CEBPZ protein (CEBPZ) in Bos taurus

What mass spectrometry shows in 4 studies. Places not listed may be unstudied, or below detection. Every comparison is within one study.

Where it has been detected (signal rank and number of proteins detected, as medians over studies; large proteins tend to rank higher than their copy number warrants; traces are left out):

• granulosa cells — #1800 of 4100 (1 study)
• endometrial epithelial cells — #1200 of 1700 (1 study)
• myoblasts — #2600 of 4800 (1 study)
• MDBK cells (Bos taurus with Caprine alphaherpesvirus 1) — #2100 of 3100 (1 study)
• MDBK cells — #2100 of 3100 (1 study)

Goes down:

• conventional differentiation medium vs undifferentiated myoblasts in myoblast medium — primary bovine myoblast lines derived from skeletal muscle and expanded in culture — 2.2× (n=2)